Title: VIT_05s0029g00440, RRM domain-containing protein in Vitis vinifera

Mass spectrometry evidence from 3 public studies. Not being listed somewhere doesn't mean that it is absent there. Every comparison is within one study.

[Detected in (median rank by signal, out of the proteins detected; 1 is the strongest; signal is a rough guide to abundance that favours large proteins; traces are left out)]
• leaf petiole (Vitis vinifera with Grapevine red blotch virus); rank 550 of 4000 (1 study)
• leaf petiole; rank 710 of 3900 (1 study)
• young leaf (Vitis vinifera with Grapevine red blotch virus); rank 740 of 2400 (1 study)
• young leaf; rank 760 of 2400 (1 study)
• berry mesocarp; rank 610 of 1400 (1 study)
• berry skin; rank 550 of 1000 (1 study)
• berry skin (Vitis vinifera with Vitis labrusca); rank 520 of 820 (1 study)
• berry skin (Vitis vinifera with Vitis berlandieri with Vitis riparia); rank 640 of 1000 (1 study)
• leaf; rank 1300 of 2900 (1 study)
• leaf (Vitis vinifera with Grapevine red blotch virus); rank 1500 of 3000 (1 study)

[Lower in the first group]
• veraison vs pre-veraison [berry mesocarp of Niagara Rosada grapevine]: 3.9× (n=3)
• post-veraison vs pre-veraison [berry mesocarp of Niagara Rosada grapevine]: 6× (n=3)